**Haloferax volcanii proteins co-immunoprecipitated with LonB protease after in vivo DSP crosslinking**

LonB is the membrane-anchored Lon protease of the archaeon Haloferax volcanii; it is essential and helps control cell shape and carotenoid synthesis. To capture its endogenous partners and substrates, wild-type H26 cells were crosslinked in living cells with DSP, a cleavable amine-reactive crosslinker. LonB was then immunoprecipitated with an anti-LonB antibody and compared with precipitates made with an antibody against an unrelated protein, Nep.

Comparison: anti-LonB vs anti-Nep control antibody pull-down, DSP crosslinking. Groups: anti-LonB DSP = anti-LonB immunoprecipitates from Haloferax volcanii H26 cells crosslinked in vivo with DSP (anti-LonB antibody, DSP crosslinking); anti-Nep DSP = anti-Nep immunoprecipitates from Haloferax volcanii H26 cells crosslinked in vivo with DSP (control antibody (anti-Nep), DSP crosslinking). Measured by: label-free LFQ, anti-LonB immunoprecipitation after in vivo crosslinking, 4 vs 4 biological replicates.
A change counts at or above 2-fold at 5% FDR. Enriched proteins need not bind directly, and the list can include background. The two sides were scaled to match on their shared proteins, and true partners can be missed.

Of 105 proteins tested, 17 were enriched.

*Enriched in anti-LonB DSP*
Gene or accession	Name	Fold change	Same direction in
HVO_0783	ATP-dependent protease La	320-fold	4/4
HVO_1705	ABC-type transport system periplasmic substrate-binding protein (probable substrate iron-III)	38-fold	4/4
HVO_0220	ATP-dependent DNA helicase MCM	18-fold	4/4
HVO_2519	DUF7115 domain-containing protein	16-fold	4/4
HVO_1273	inosine-5-monophosphate dehydrogenase	6.8-fold	4/4
HVO_2452	ribonucleoside-diphosphate reductase, adenosylcobalamin-dependent	5.4-fold	4/4
HVO_2380	AAA-type ATPase (CDC48 subfamily)	3.2-fold	4/4
HVO_0812	phosphoenolpyruvate synthase	2.3-fold	4/4
atpB	A-type ATP synthase subunit B	2.2-fold	4/4
HVO_1145	30S ribosomal protein S1e	2.2-fold	4/4
glnA	Glutamine synthetase	2.1-fold	4/4

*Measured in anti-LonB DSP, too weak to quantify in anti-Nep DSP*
Id	Description	Replicates detected
HVO_0644	2-isopropylmalate synthase / (R)-citramalate synthase	4/4
HVO_1760	ABC-type transport system ATP-binding protein (probable substrate iron-III)	4/4
HVO_1062	phosphopantothenoylcysteine decarboxylase / phosphopantothenate--cysteine ligase	4/4
HVO_0836	probable M28 family peptidase (homolog to aminopeptidase YwaD)	4/4
secY	Protein translocase subunit SecY	4/4
HVO_A0150	TrmB family transcription regulator	4/4

LonB itself (ATP-dependent protease La) is by far the most enriched protein, which confirms the pull-down worked. Several ATP-driven machines co-purify with it, including the MCM helicase, the CDC48-type AAA ATPase and A-type ATP synthase subunit B, along with the membrane translocase SecY and an ABC transporter binding protein. Because LonB sits in the membrane and crosslinking also captures indirect neighbours, co-enrichment does not by itself show direct binding or that a protein is degraded by LonB.